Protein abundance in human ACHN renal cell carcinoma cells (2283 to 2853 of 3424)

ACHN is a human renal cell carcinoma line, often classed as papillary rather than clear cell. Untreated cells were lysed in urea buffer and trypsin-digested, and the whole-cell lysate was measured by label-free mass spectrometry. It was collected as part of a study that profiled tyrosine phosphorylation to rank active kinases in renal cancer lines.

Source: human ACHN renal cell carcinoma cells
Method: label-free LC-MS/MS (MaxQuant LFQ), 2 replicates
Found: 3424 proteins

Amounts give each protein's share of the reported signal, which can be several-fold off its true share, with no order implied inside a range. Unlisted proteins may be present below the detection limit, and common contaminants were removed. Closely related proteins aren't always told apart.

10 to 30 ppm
AAGAB Alpha- and gamma-adaptin-binding protein p34
ABCC1/ABCC3 Multidrug resistance-associated protein 1
ABCF3 ATP-binding cassette sub-family F member 3
ABHD11 sn-1-specific diacylglycerol lipase ABHD11
ABRAXAS2 BRISC complex subunit Abraxas 2
ACSF2 Medium-chain acyl-CoA ligase ACSF2, mitochondrial
ADNP Activity-dependent neuroprotector homeobox protein
ALDH3A2/ALDH3A1 Aldehyde dehydrogenase family 3 member A2
AMDHD2 N-acetylglucosamine-6-phosphate deacetylase
ANAPC7 Anaphase-promoting complex subunit 7
ANKLE2 Ankyrin repeat and LEM domain-containing protein 2
ANKRD17 Ankyrin repeat domain-containing protein 17
AP2S1 AP-2 complex subunit sigma
AP3S1 AP-3 complex subunit sigma-1
APOBEC3C DNA dC->dU-editing enzyme APOBEC-3C
ARFGAP2 ADP-ribosylation factor GTPase-activating protein 2
ARFGEF2 Brefeldin A-inhibited guanine nucleotide-exchange protein 2
ARFIP2 Arfaptin-2
ARHGEF7 Rho guanine nucleotide exchange factor 7
ARIH1 E3 ubiquitin-protein ligase ARIH1
ARK2N Protein ARK2N
ARL2BP ADP-ribosylation factor-like protein 2-binding protein
ASF1B Histone chaperone ASF1B
ASPSCR1 Tether containing UBX domain for GLUT4
ATP2C1 Calcium-transporting ATPase type 2C member 1
ATP5MF ATP synthase F(0) complex subunit f, mitochondrial
BABAM1 BRISC and BRCA1-A complex member 1
BABAM2 BRISC and BRCA1-A complex member 2
BAIAP2 BAR/IMD domain-containing adapter protein 2
BCAP29 B-cell receptor-associated protein 29
BCKDHA 2-oxoisovalerate dehydrogenase subunit alpha, mitochondrial
BCL2L1 Bcl-2-like protein 1
BICD2/BICD1 Protein bicaudal D homolog 2
BIRC6/MIEF2 Dual E2 ubiquitin-conjugating enzyme/E3 ubiquitin-protein ligase BIRC6
BRAT1 Integrator complex assembly factor BRAT1
BRK1 Protein BRICK1
BUB1 Mitotic checkpoint serine/threonine-protein kinase BUB1
BUD23 18S rRNA (guanine-N(7))-methyltransferase
C11orf68 UPF0696 protein C11orf68
C4B Complement C4-B
CAMK2G Calcium/calmodulin-dependent protein kinase type II subunit gamma
CARMIL1 F-actin-uncapping protein LRRC16A
CASK Peripheral plasma membrane protein CASK
CCDC86 Coiled-coil domain-containing protein 86
CCNT1 Cyclin-T1
CD276 CD276 antigen
CD9 CD9 antigen
CDC73 Parafibromin
CDK5RAP3 CDK5 regulatory subunit-associated protein 3
CERS2 Ceramide synthase 2
CERT1 Ceramide transfer protein
CIP2A Protein CIP2A
CISD1 CDGSH iron-sulfur domain-containing protein 1
CLPTM1 Putative lipid scramblase CLPTM1
CNOT3 CCR4-NOT transcription complex subunit 3
COA7 Cytochrome c oxidase assembly factor 7
COASY Bifunctional coenzyme A synthase
COIL Coilin
COMMD3 COMM domain-containing protein 3
COPG2 Coatomer subunit gamma-2
COPS7A COP9 signalosome complex subunit 7a
COX20 Cytochrome c oxidase assembly protein COX20, mitochondrial
CPT1A Carnitine O-palmitoyltransferase 1, liver isoform
CRYM Ketimine reductase mu-crystallin
CSTF3 Cleavage stimulation factor subunit 3
CTSL Procathepsin L
CUL4A Cullin-4A
CUL4B Cullin-4B
CUSTOS Protein CUSTOS
CYBRD1 Plasma membrane ascorbate-dependent reductase CYBRD1
DAP3 Small ribosomal subunit protein mS29
DBI Acyl-CoA-binding protein
DCAF7 DDB1- and CUL4-associated factor 7
DCPS m7GpppX diphosphatase
DCUN1D5 DCN1-like protein 5
DDX10 Probable ATP-dependent RNA helicase DDX10
DDX24 ATP-dependent RNA helicase DDX24
DDX50 ATP-dependent RNA helicase DDX50
DHRS4/DHRS4L1 Dehydrogenase/reductase SDR family member 4
DHX36 ATP-dependent DNA/RNA helicase DHX36
DHX38 Pre-mRNA-splicing factor ATP-dependent RNA helicase PRP16
DLG1/DLG2 Disks large homolog 1
DNAAF10 Dynein axonemal assembly factor 10
DNAJB12 DnaJ homolog subfamily B member 12
DNAJC5 DnaJ homolog subfamily C member 5
DNM1 Dynamin-1
DNMBP Dynamin-binding protein
DOCK2 Dedicator of cytokinesis protein 2
ECE1 Endothelin-converting enzyme 1
EDC3 Enhancer of mRNA-decapping protein 3
EED Polycomb protein EED
EGLN1/EGLN3 Egl nine homolog 1
EIF1AD Probable RNA-binding protein EIF1AD
EIF2D Eukaryotic translation initiation factor 2D
EIF4E2 Eukaryotic translation initiation factor 4E type 2
EIPR1 EARP and GARP complex-interacting protein 1
ELP2 Elongator complex protein 2
EMC2 ER membrane protein complex subunit 2
ENY2 Transcription and mRNA export factor ENY2
ERAL1 GTPase Era, mitochondrial
ERCC2 General transcription and DNA repair factor IIH helicase subunit XPD
ERLIN1 Erlin-1
ESF1 ESF1 homolog
ETHE1 Persulfide dioxygenase ETHE1, mitochondrial
EXOC4 Exocyst complex component 4
EXOSC10 Exosome complex component 10
EXOSC9 Exosome complex component RRP45
F11R Junctional adhesion molecule A
FABP3 Fatty acid-binding protein, heart
FAHD1 Oxaloacetate tautomerase FAHD1, mitochondrial
FAM107B Protein FAM107B
FAR1 Fatty acyl-CoA reductase 1
FBXO22 F-box only protein 22
FCHO2 F-BAR domain only protein 2
FKBP8 Peptidyl-prolyl cis-trans isomerase FKBP8
FNTA Protein farnesyltransferase/geranylgeranyltransferase type-1 subunit alpha
FYCO1 FYVE and coiled-coil domain-containing protein 1
GAA Lysosomal alpha-glucosidase
GALNT7 N-acetylgalactosaminyltransferase 7
GATD3 Glutamine amidotransferase-like class 1 domain-containing protein 3, mitochondrial
GINS4 DNA replication complex GINS protein SLD5
GLDC Glycine dehydrogenase (decarboxylating), mitochondrial
GLUL Glutamine synthetase
GLYR1 Cytokine-like nuclear factor N-PAC
GMPPA Mannose-1-phosphate guanylyltransferase regulatory subunit alpha
GMPPB Mannose-1-phosphate guanylyltransferase catalytic subunit beta
GNAI1 Guanine nucleotide-binding protein G(i) subunit alpha-1
GOLT1B Vesicle transport protein GOT1B
GOSR1 Golgi SNAP receptor complex member 1
GPHN Gephyrin
GSDMD Gasdermin-D
GTF3C4 General transcription factor 3C polypeptide 4
GTF3C5 General transcription factor 3C polypeptide 5
GTPBP1 GTP-binding protein 1
H1-4 Histone H1.4
HACL1 2-hydroxyacyl-CoA lyase 1
HADH Hydroxyacyl-coenzyme A dehydrogenase, mitochondrial
HAGH Hydroxyacylglutathione hydrolase, mitochondrial
HCCS Holocytochrome c-type synthase
HERC4 Probable E3 ubiquitin-protein ligase HERC4
HIBCH 3-hydroxyisobutyryl-CoA hydrolase, mitochondrial
HNRNPLL Heterogeneous nuclear ribonucleoprotein L-like
HOGA1 4-hydroxy-2-oxoglutarate aldolase, mitochondrial
HS1BP3 HCLS1-binding protein 3
IFIT1 Antiviral innate immune response effector IFIT1
IFT27 Intraflagellar transport protein 27 homolog
IGFBP7 Insulin-like growth factor-binding protein 7
IRF2BP2 Interferon regulatory factor 2-binding protein 2
IRGQ Immunity-related GTPase family Q protein
IRS2 Insulin receptor substrate 2
ISCU Iron-sulfur cluster assembly enzyme ISCU
ISOC2 Isochorismatase domain-containing protein 2
ITGA6 Integrin alpha-6
IVNS1ABP Influenza virus NS1A-binding protein
IWS1 Protein IWS1 homolog
JMJD6 Bifunctional arginine demethylase and lysyl-hydroxylase JMJD6
KCMF1 E3 ubiquitin-protein ligase KCMF1
KGD4 Alpha-ketoglutarate dehydrogenase component 4
KIF4A/KIF4B Chromosome-associated kinesin KIF4A
KIFC1 Kinesin-like protein KIFC1
KIFC3 Kinesin-like protein KIFC3
LAMP2 Lysosome-associated membrane glycoprotein 2
LEO1 RNA polymerase-associated protein LEO1
LLPH Protein LLP homolog
LMO7 LIM domain only protein 7
LSM1 U6 snRNA-associated Sm-like protein LSm1
LUC7L Putative RNA-binding protein Luc7-like 1
LYPLAL1 Lysophospholipase-like protein 1
MAD2L1 Mitotic spindle assembly checkpoint protein MAD2A
MAIP1 m-AAA protease-interacting protein 1, mitochondrial
MAK16 Protein MAK16 homolog
MAP1LC3B/MAP1LC3B2/MAP1LC3A Microtubule-associated protein 1 light chain 3 beta
MAP3K20 Mitogen-activated protein kinase kinase kinase 20
MAP7D1 MAP7 domain-containing protein 1
MARCKSL1 MARCKS-related protein
MCCC1 Methylcrotonoyl-CoA carboxylase subunit alpha, mitochondrial
METTL13 eEF1A lysine and N-terminal methyltransferase
MON2 Protein MON2 homolog
MRI1 Methylthioribose-1-phosphate isomerase
MRPL1 Large ribosomal subunit protein uL1m
MRPL16 Large ribosomal subunit protein uL16m
MRPL18 Large ribosomal subunit protein uL18m
MRPL32 Large ribosomal subunit protein bL32m
MRPL43 Large ribosomal subunit protein mL43
MRPL44 Large ribosomal subunit protein mL44
MRPS12 Small ribosomal subunit protein uS12m
MRPS18B Small ribosomal subunit protein mS40
MRPS26 Small ribosomal subunit protein mS26
MRPS35 Small ribosomal subunit protein mS35
MTA1 Metastasis-associated protein MTA1
MTOR Serine/threonine-protein kinase mTOR
MVD Diphosphomevalonate decarboxylase
NACC1 Nucleus accumbens-associated protein 1
NCOR2 Nuclear receptor corepressor 2
NCSTN Nicastrin
NDRG3 Protein NDRG3
NDUFA12 NADH dehydrogenase [ubiquinone] 1 alpha subcomplex subunit 12
NDUFA2 NADH dehydrogenase [ubiquinone] 1 alpha subcomplex subunit 2
NDUFA6 NADH dehydrogenase [ubiquinone] 1 alpha subcomplex subunit 6
NDUFB4 NADH dehydrogenase [ubiquinone] 1 beta subcomplex subunit 4
NEDD4L E3 ubiquitin-protein ligase NEDD4-like
NEK9/MACROH2A2 Serine/threonine-protein kinase Nek9
NELFA Negative elongation factor A
NELFE Negative elongation factor E
NMT2 Glycylpeptide N-tetradecanoyltransferase 2
NOB1 RNA-binding protein NOB1
NOL10 Nucleolar protein 10
NOP10 H/ACA ribonucleoprotein complex subunit 3
NOP16 Nucleolar protein 16
NPNT Nephronectin
NRG1 Pro-neuregulin-1, membrane-bound isoform
NSDHL Sterol-4-alpha-carboxylate 3-dehydrogenase, decarboxylating
NT5C3A Cytosolic 5'-nucleotidase 3A
NUDT15 Nucleotide triphosphate diphosphatase NUDT15
NUDT2 Bis(5'-nucleosyl)-tetraphosphatase [asymmetrical]
OGFR Opioid growth factor receptor
ORC4 Origin recognition complex subunit 4
OVCA2 Esterase OVCA2
PAIP2 Polyadenylate-binding protein-interacting protein 2
PARN Poly(A)-specific ribonuclease PARN
PCK2/PCK1 Phosphoenolpyruvate carboxykinase [GTP], mitochondrial
PCYOX1 Prenylcysteine oxidase 1
PDS5B Sister chromatid cohesion protein PDS5 homolog B
PEX19 Peroxisomal biogenesis factor 19
PHAX Phosphorylated adapter RNA export protein
PHLDB2 Pleckstrin homology-like domain family B member 2
PIP4K2A Phosphatidylinositol 5-phosphate 4-kinase type-2 alpha
PKN2 Serine/threonine-protein kinase N2
PLAUR Urokinase plasminogen activator surface receptor
PNMA2 Paraneoplastic antigen Ma2
POLD1 DNA polymerase delta catalytic subunit
POLR1F DNA-directed RNA polymerase I subunit RPA43
POLR1G DNA-directed RNA polymerase I subunit RPA34
POLR2E DNA-directed RNA polymerases I, II, and III subunit RPABC1
POLR2I DNA-directed RNA polymerase II subunit RPB9
PPAN Suppressor of SWI4 1 homolog
PPHLN1 Periphilin-1
PPP1R13L RelA-associated inhibitor
PPP1R18 Phostensin
PPP2R5E/PPP2R5B Serine/threonine-protein phosphatase 2A 56 kDa regulatory subunit epsilon isoform
PPP4R1 Serine/threonine-protein phosphatase 4 regulatory subunit 1
PPP4R2 Serine/threonine-protein phosphatase 4 regulatory subunit 2
PPP6R1 Serine/threonine-protein phosphatase 6 regulatory subunit 1
PRIM1 DNA primase small subunit
PRKACB cAMP-dependent protein kinase catalytic subunit beta
PRP4K Serine/threonine-protein kinase PRP4 homolog
PRPF3 U4/U6 small nuclear ribonucleoprotein Prp3
PRRC2A Protein PRRC2A
PRTFDC1 Phosphoribosyltransferase domain-containing protein 1
PTCD3 Small ribosomal subunit protein mS39
PTGIS Prostacyclin synthase
Q6ZSR9 Uncharacterized protein FLJ45252
QRICH1 Transcriptional regulator QRICH1
QTRT1 Queuine tRNA-ribosyltransferase catalytic subunit 1
RAB13/RAB15/RAB3C Ras-related protein Rab-13
RAB31 Ras-related protein Rab-31
RAB32 Ras-related protein Rab-32
RAB8A Ras-related protein Rab-8A
RAB9A/RAB9B Ras-related protein Rab-9A
RAPGEF3 Rap guanine nucleotide exchange factor 3
RBM15 RNA-binding protein 15
RBM26 RNA-binding protein 26
RCC1L RCC1-like G exchanging factor-like protein
RCL1 RNA 3'-terminal phosphate cyclase-like protein
RCN2 Reticulocalbin-2
RER1 Protein RER1
RETSAT All-trans-retinol 13,14-reductase
RHOT2 Mitochondrial Rho GTPase 2
RIF1 Telomere-associated protein RIF1
RLIG1 RNA ligase 1
RMDN1 Regulator of microtubule dynamics protein 1
ROR1/ROR2 Inactive tyrosine-protein kinase transmembrane receptor ROR1
RPIA Ribose-5-phosphate isomerase
RPRD2 Regulation of nuclear pre-mRNA domain-containing protein 2
RPS6KA3/RPS6KA6 Ribosomal protein S6 kinase alpha-3
RSL24D1 Probable ribosome biogenesis protein RLP24
S100A1 Protein S100-A1
SCAMP1 Secretory carrier-associated membrane protein 1
SCYL1 N-terminal kinase-like protein
SDC2 Syndecan-2
SDF2 Stromal cell-derived factor 2
SEC24A Protein transport protein Sec24A
SERPINB8 Serpin B8
SFSWAP Splicing factor, suppressor of white-apricot homolog
SGPL1 Sphingosine-1-phosphate lyase 1
SH2D4A SH2 domain-containing protein 4A
SH3GLB1 Endophilin-B1
SH3KBP1 SH3 domain-containing kinase-binding protein 1
SHCBP1 SHC SH2 domain-binding protein 1
SHTN1 Shootin-1
SIPA1L3 Signal-induced proliferation-associated 1-like protein 3
SKIC2 Superkiller complex protein 2
SKIC3 Superkiller complex protein 3
SLC20A1 Sodium-dependent phosphate transporter 1
SLC25A1 Tricarboxylate transport protein, mitochondrial
SLC25A12 Electrogenic aspartate/glutamate antiporter SLC25A12, mitochondrial
SLC25A4 ADP/ATP translocase 1
SLC26A2 Sulfate transporter
SLC29A1 Equilibrative nucleoside transporter 1
SLC30A1 Proton-coupled zinc antiporter SLC30A1
SLC7A1/SLC7A2 High affinity cationic amino acid transporter 1
SLFN11 Schlafen family member 11
SLFN5 Schlafen family member 5
SMARCA4/SMARCA2 SWI/SNF-related matrix-associated actin-dependent regulator of chromatin subfamily A member 4
SMCHD1 Structural maintenance of chromosomes flexible hinge domain-containing protein 1
SMN1 Survival motor neuron protein
SNTB2 Beta-2-syntrophin
SNX17 Sorting nexin-17
SPAG7 Sperm-associated antigen 7
SPECC1 Cytospin-B
SRA1 Steroid receptor RNA activator 1
SRP19 Signal recognition particle 19 kDa protein
STIM1 Stromal interaction molecule 1
STK39 STE20/SPS1-related proline-alanine-rich protein kinase
STRN3 Striatin-3
SUPT6H Transcription elongation factor SPT6
SUPV3L1 ATP-dependent RNA helicase SUPV3L1, mitochondrial
SUZ12 Polycomb protein SUZ12
SYMPK Symplekin
TACC1 Transforming acidic coiled-coil-containing protein 1
TATDN1 Deoxyribonuclease TATDN1
TCAF1 TRPM8 channel-associated factor 1
TCF25 Ribosome quality control complex subunit TCF25
TELO2 Telomere length regulation protein TEL2 homolog
TEX10 Testis-expressed protein 10
THG1L Probable tRNA(His) guanylyltransferase
THOC5 THO complex subunit 5
THOC6 THO complex subunit 6
THUMPD3 tRNA (guanine(6)-N(2))-methyltransferase THUMP3
TIMM8B Mitochondrial import inner membrane translocase subunit Tim8 B
TKFC Triokinase/FMN cyclase
TMEM106B Transmembrane protein 106B
TMEM9 Proton-transporting V-type ATPase complex assembly regulator TMEM9
TMX2 Thioredoxin-related transmembrane protein 2
TMX3 Protein disulfide-isomerase TMX3
TPMT Thiopurine S-methyltransferase
TPP1 Tripeptidyl-peptidase 1
TRAPPC3 Trafficking protein particle complex subunit 3
TRMT10C tRNA methyltransferase 10 homolog C
TRMT1L tRNA (guanine(27)-N(2))-dimethyltransferase
TRMT6 tRNA (adenine(58)-N(1))-methyltransferase non-catalytic subunit TRM6
TST Thiosulfate sulfurtransferase
TTC27 Tetratricopeptide repeat protein 27
TWSG1 Twisted gastrulation protein homolog 1
UBE2G1 Ubiquitin-conjugating enzyme E2 G1
UBE2G2 Ubiquitin-conjugating enzyme E2 G2
UBE2L6 Ubiquitin/ISG15-conjugating enzyme E2 L6
UBE2S Ubiquitin-conjugating enzyme E2 S
UBE3A Ubiquitin-protein ligase E3A
UBQLN2 Ubiquilin-2
UBXN4 UBX domain-containing protein 4
UFL1 E3 UFM1-protein ligase 1
UQCRQ Cytochrome b-c1 complex subunit 8
VAC14 Protein VAC14 homolog
VAMP8 Vesicle-associated membrane protein 8
VCPIP1 Deubiquitinating protein VCPIP1
VPS25 Vacuolar protein-sorting-associated protein 25
WAPL Wings apart-like protein homolog
WASHC4 WASH complex subunit 4
WDHD1 WD repeat and HMG-box DNA-binding protein 1
WDR11 WD repeat-containing protein 11
WDR45B WD repeat domain phosphoinositide-interacting protein 3
WDR6 tRNA (34-2'-O)-methyltransferase regulator WDR6
WDR74 WD repeat-containing protein 74
WTAP Pre-mRNA-splicing regulator WTAP
YES1/FYN/LCK/… Tyrosine-protein kinase Yes
YY1/ZFP42 Transcriptional repressor protein YY1
ZC3H11A Zinc finger CCCH domain-containing protein 11A
ZC3H18 Zinc finger CCCH domain-containing protein 18
ZC3H7A Zinc finger CCCH domain-containing protein 7A
ZC3HC1 Zinc finger C3HC-type protein 1
ZFPL1 Zinc finger protein-like 1
ZMPSTE24 CAAX prenyl protease 1 homolog
ZNF326 DBIRD complex subunit ZNF326
ZPR1 Zinc finger protein ZPR1
ZW10 Centromere/kinetochore protein zw10 homolog

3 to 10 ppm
AAK1 AP2-associated protein kinase 1
ACADSB Short/branched chain specific acyl-CoA dehydrogenase, mitochondrial
ACBD5 Acyl-CoA-binding domain-containing protein 5
ADD2 Beta-adducin
AGO2 Protein argonaute-2
AIF1L Allograft inflammatory factor 1-like
AKAP8 A-kinase anchor protein 8
ANKRD39 Ankyrin repeat domain-containing protein 39
APPL1 DCC-interacting protein 13-alpha
ARHGAP18 Rho GTPase-activating protein 18
ARL2 ADP-ribosylation factor-like protein 2
ARL6IP4 ADP-ribosylation factor-like protein 6-interacting protein 4
ARMC6 Armadillo repeat-containing protein 6
ARPP19 cAMP-regulated phosphoprotein 19
ASH2L Set1/Ash2 histone methyltransferase complex subunit ASH2
ATP5ME ATP synthase F(0) complex subunit e, mitochondrial
ATP6V0A1 V-type proton ATPase 116 kDa subunit a 1
BAIAP2L1 BAR/IMD domain-containing adapter protein 2-like 1
BAZ1A Bromodomain adjacent to zinc finger domain protein 1A
BCAS2 Pre-mRNA-splicing factor SPF27
BOD1L1/BOD1 Biorientation of chromosomes in cell division protein 1-like 1
C5orf22 UPF0489 protein C5orf22
CASP7 Caspase-7
CCDC47 PAT complex subunit CCDC47
CCDC51 Mitochondrial potassium channel
CCNK Cyclin-K
CDK11A/CDK11B Cyclin-dependent kinase 11A
CDK7/DCLK3 Cyclin-dependent kinase 7
CHCHD4 Mitochondrial intermembrane space import and assembly protein 40
COMMD9 COMM domain-containing protein 9
COPS7B COP9 signalosome complex subunit 7b
COQ9 Ubiquinone biosynthesis protein COQ9, mitochondrial
CPSF2 Cleavage and polyadenylation specificity factor subunit 2
CPT2 Carnitine O-palmitoyltransferase 2, mitochondrial
CREBBP CREB-binding protein
CTR9 RNA polymerase-associated protein CTR9 homolog
CTTNBP2NL CTTNBP2 N-terminal-like protein
CWC22 Pre-mRNA-splicing factor CWC22 homolog
CYFIP2 Cytoplasmic FMR1-interacting protein 2
DCAF8 DDB1- and CUL4-associated factor 8
DCDC2 Doublecortin domain-containing protein 2
DCUN1D1 DCN1-like protein 1
DDRGK1 DDRGK domain-containing protein 1
DDX41 Probable ATP-dependent RNA helicase DDX41
DERA Deoxyribose-phosphate aldolase
DHODH Dihydroorotate dehydrogenase (quinone), mitochondrial
DNAJC11 DnaJ homolog subfamily C member 11
DPYSL5 Dihydropyrimidinase-related protein 5
ECD Protein ecdysoneless homolog
EIF2B2 Translation initiation factor eIF2B subunit beta
EPB41L3 Band 4.1-like protein 3
FAT1 Protocadherin Fat 1
FNDC3B Fibronectin type III domain-containing protein 3B
FOSL2 Fos-related antigen 2
FRG1 Protein FRG1
GAK Cyclin-G-associated kinase
GNE Bifunctional UDP-N-acetylglucosamine 2-epimerase/N-acetylmannosamine kinase
GNL2 Nucleolar GTP-binding protein 2
GNPDA2 Glucosamine-6-phosphate deaminase 2
GOLGB1 Golgin subfamily B member 1
GOLIM4 Golgi integral membrane protein 4
GOSR2 Golgi SNAP receptor complex member 2
GTF2E1 General transcription factor IIE subunit 1
HDHD5 Haloacid dehalogenase-like hydrolase domain-containing 5
HNF1B/HNF1A/HMBOX1 Hepatocyte nuclear factor 1-beta
HOOK1 Protein Hook homolog 1
HSD17B8 (3R)-3-hydroxyacyl-CoA dehydrogenase
HTATSF1 17S U2 SnRNP complex component HTATSF1
HTT Huntingtin
ISG15 Ubiquitin-like protein ISG15
ITM2B Integral membrane protein 2B
KCNAB2 Voltage-gated potassium channel subunit beta-2
KNTC1 Kinetochore-associated protein 1
LAMTOR4 Ragulator complex protein LAMTOR4
LARP4B La-related protein 4B
LIG3 DNA ligase 3
LMF2 Lipase maturation factor 2
LRRC40 Leucine-rich repeat-containing protein 40
LRRFIP2 Leucine-rich repeat flightless-interacting protein 2
MAD1L1 Mitotic spindle assembly checkpoint protein MAD1
MAN2B1 Lysosomal alpha-mannosidase
MAP3K7 Mitogen-activated protein kinase kinase kinase 7
MED15 Mediator of RNA polymerase II transcription subunit 15
METTL1 tRNA (guanine-N(7)-)-methyltransferase
MMP14 Matrix metalloproteinase-14
MRFAP1/MRFAP1L1 MORF4 family-associated protein 1
MRM3 rRNA methyltransferase 3, mitochondrial
MRPL2 Large ribosomal subunit protein uL2m
MRPL24 Large ribosomal subunit protein uL24m
MRPL55 Large ribosomal subunit protein mL55
MRPL58 Large ribosomal subunit protein mL62
MRPL9 Large ribosomal subunit protein bL9m
MRPS18A Large ribosomal subunit protein mL66
MRPS28 Small ribosomal subunit protein bS1m
MRPS6 Small ribosomal subunit protein bS6m
MSTO1 Protein misato homolog 1
MTR Methionine synthase
NCDN Neurochondrin
NDUFAF3 NADH dehydrogenase [ubiquinone] 1 alpha subcomplex assembly factor 3
NDUFB1 NADH dehydrogenase [ubiquinone] 1 beta subcomplex subunit 1
NDUFB7 NADH dehydrogenase [ubiquinone] 1 beta subcomplex subunit 7
NEDD1 Protein NEDD1
NFU1 NFU1 iron-sulfur cluster scaffold homolog, mitochondrial
NRP2 Neuropilin-2
NUBP1 Cytosolic Fe-S cluster assembly factor NUBP1
NUDT19 Acyl-coenzyme A diphosphatase NUDT19
NUDT4/NUDT11/NUDT10 Diphosphoinositol polyphosphate phosphohydrolase 2
NUP58 Nucleoporin p58/p45
NUP85 Nuclear pore complex protein Nup85
OCIAD1 OCIA domain-containing protein 1
OSBPL11 Oxysterol-binding protein-related protein 11
PCBD1 Pterin-4-alpha-carbinolamine dehydratase
PDHX Pyruvate dehydrogenase protein X component, mitochondrial
PDIA5 Protein disulfide-isomerase A5
PIK3R4 Phosphoinositide 3-kinase regulatory subunit 4
PIR Pirin
PKN1 Serine/threonine-protein kinase N1
PLCG1 1-phosphatidylinositol 4,5-bisphosphate phosphodiesterase gamma-1
POLD3 DNA polymerase delta subunit 3
POLR1D DNA-directed RNA polymerases I and III subunit RPAC2
POLR2K DNA-directed RNA polymerases I, II, and III subunit RPABC4
PPIL4 Peptidyl-prolyl cis-trans isomerase-like 4
PPP2R1B Serine/threonine-protein phosphatase 2A 65 kDa regulatory subunit A beta isoform
PRKAB1 5'-AMP-activated protein kinase subunit beta-1
PRMT3 Protein arginine N-methyltransferase 3
PSMG3 Proteasome assembly chaperone 3
PURA Transcriptional activator protein Pur-alpha
QSOX2 Sulfhydryl oxidase 2
RAB3D Ras-related protein Rab-3D
RABEP1 Rab GTPase-binding effector protein 1
RABEP2 Rab GTPase-binding effector protein 2
RBKS Ribokinase
RBM10 RNA-binding protein 10
RDH11 Retinol dehydrogenase 11
REEP5 Receptor expression-enhancing protein 5
ROCK1 Rho-associated protein kinase 1
RPP30 Ribonuclease P protein subunit p30
RSRC2 Arginine/serine-rich coiled-coil protein 2
RUFY1 RUN and FYVE domain-containing protein 1
SBNO1/SBNO2 Protein strawberry notch homolog 1
SCAF4 SR-related and CTD-associated factor 4
SCAF8 SR-related and CTD-associated factor 8
SCARB2 Lysosome membrane protein 2
SDSL Serine dehydratase-like
SEC24B Protein transport protein Sec24B
SEC24D Protein transport protein Sec24D
SLC25A22/SLC25A18 Mitochondrial glutamate carrier 1
SLC38A1 Sodium-coupled neutral amino acid symporter 1
SMARCAD1 SWI/SNF-related matrix-associated actin-dependent regulator of chromatin subfamily A containing DEAD/H box 1
SMG8 Nonsense-mediated mRNA decay factor SMG8
SMG9 Nonsense-mediated mRNA decay factor SMG9
SNTB1 Beta-1-syntrophin
SORBS3 Vinexin
SP1 Transcription factor Sp1
SPAG1 Sperm-associated antigen 1
SPATS2 Spermatogenesis-associated serine-rich protein 2
SPC24 Kinetochore protein Spc24
SRFBP1 Serum response factor-binding protein 1
STX12 Syntaxin-12
SURF4 Surfeit locus protein 4
SURF6 Surfeit locus protein 6
TAB1 TGF-beta-activated kinase 1 and MAP3K7-binding protein 1
TAX1BP1 Tax1-binding protein 1
TFB2M Dimethyladenosine transferase 2, mitochondrial
THOC3 THO complex subunit 3
TIMM10 Mitochondrial import inner membrane translocase subunit Tim10
TMA16 Translation machinery-associated protein 16
TMEM11 Transmembrane protein 11, mitochondrial
TNFAIP2 Tumor necrosis factor alpha-induced protein 2
TOR1AIP2 Torsin-1A-interacting protein 2
TP53BP2/PPP1R13B Apoptosis-stimulating of p53 protein 2
TPK1 Thiamine pyrophosphokinase 1
TRIM16/TRIM16L Tripartite motif-containing protein 16
TRIM33 E3 ubiquitin-protein ligase TRIM33
TRIP11 Thyroid receptor-interacting protein 11
TRNT1 CCA tRNA nucleotidyltransferase 1, mitochondrial
TSSC4 U5 small nuclear ribonucleoprotein TSSC4
TTYH3 Protein tweety homolog 3
TUBGCP2 Gamma-tubulin complex component 2
TXNRD2 Thioredoxin reductase 2, mitochondrial
UBE2A Ubiquitin-conjugating enzyme E2 A
UGCG Ceramide glucosyltransferase
UNC119B Protein unc-119 homolog B
USP3 Ubiquitin carboxyl-terminal hydrolase 3
UTP6 U3 small nucleolar RNA-associated protein 6 homolog
WDR33 pre-mRNA 3' end processing protein WDR33
WIPI2 WD repeat domain phosphoinositide-interacting protein 2
WRAP53 Telomerase Cajal body protein 1
XAB2 Pre-mRNA-splicing factor SYF1
XRCC1 DNA repair protein XRCC1
YTHDC1 YTH domain-containing protein 1
ZC3H4 Zinc finger CCCH domain-containing protein 4
ZFAND1 AN1-type zinc finger protein 1
ZNF598 E3 ubiquitin-protein ligase ZNF598
ZNFX1 NFX1-type zinc finger-containing protein 1